**Cavia porcellus CA14 (Alpha-carbonic anhydrase domain-containing protein)**

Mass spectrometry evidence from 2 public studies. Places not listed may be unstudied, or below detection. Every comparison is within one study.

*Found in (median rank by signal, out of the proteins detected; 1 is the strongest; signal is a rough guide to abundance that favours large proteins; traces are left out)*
  retina; no. 980 of 6600 (1 study)
  choroid; no. 2100 of 6700 (1 study)
  sclera; no. 4100 of 6100 (1 study)

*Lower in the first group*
  aortic constriction plus isoproterenol heart failure vs sham control, in left ventricle free wall of guinea pig hearts: 1.7× (n=4)